Crb3 – Protein crumbs homolog 3 in Mus musculus [Q8QZT4]

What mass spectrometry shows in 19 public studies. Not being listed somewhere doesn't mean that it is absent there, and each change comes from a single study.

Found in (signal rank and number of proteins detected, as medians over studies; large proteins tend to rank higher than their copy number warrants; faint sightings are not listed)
• intestine [rank 3100 of 7600 (3 studies, 3100 to 5400)]
• small intestine [rank 3300 of 6900 (1 study)]
• small intestine epithelium [rank 3100 of 4900 (1 study)]
• pancreatic cancer cells [rank 4200 of 7100 (1 study)]
• colon epithelial cells [rank 4300 of 6800 (1 study)]
• small cell lung cancer cells [rank 4000 of 5700 (1 study)]
• colon epithelium (Mus musculus with Citrobacter rodentium) [rank 4300 of 6300 (1 study)]
• lung [rank 4900 of 7900 (5 studies, 1400 to 5000)]
• kidney [rank 5100 of 7800 (4 studies, 4000 to 6100)]

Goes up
• postnatal day 15 vs day 10 — oocytes isolated from mouse ovaries — 2.5-fold (n=6)
• dietary restriction vs ad libitum feeding — small intestinal crypts of young mice — 2.6-fold (n=4)

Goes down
• 24 h 2D culture of primary hepatocytes vs whole liver — primary hepatocytes isolated from liver of adult male C57BL/6NTac mice and 2D-cultured vs liver of adult male C57BL/6NTac mice — 2.3-fold (n=8)

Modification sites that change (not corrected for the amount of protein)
• T33 O-GalNAc glycosylation (Q8QZT4): Galnt3 knockout vs wild type — submandibular gland of six-month-old male mice — 1.5-fold lower (n=2)